Nrif1 (Neurotrophin receptor-interacting factor 1) in Mus musculus

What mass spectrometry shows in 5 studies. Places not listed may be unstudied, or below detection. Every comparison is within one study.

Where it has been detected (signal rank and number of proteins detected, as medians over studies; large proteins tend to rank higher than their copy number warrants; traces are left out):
• IMG microglial cells | rank 4200 of 8100 (1 study)

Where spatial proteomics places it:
• nucleus | liver

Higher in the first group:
• FACS-sorted blood progenitor cells from mice; GATA-2 -77 enhancer mutant vs wild type: 1.7x (n=3)

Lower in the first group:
• CD19+ B cells sorted from lymph nodes of adult C57BL/6 mice; LPS and IL-4 (24 h) vs naive: 2.1x (n=3)
• splenic CD23+ B cells from mice, purified and stimulated in vitro; TLR9 ligand added vs none, in wild-type B cells stimulated with anti-IgM and anti-CD40: 1.9x (n=4)
• splenic CD23+ B cells from mice, purified and stimulated in vitro; TLR9 ligand added vs none, in Rock1 knockout B cells stimulated with anti-IgM and anti-CD40: 1.9x (n=4)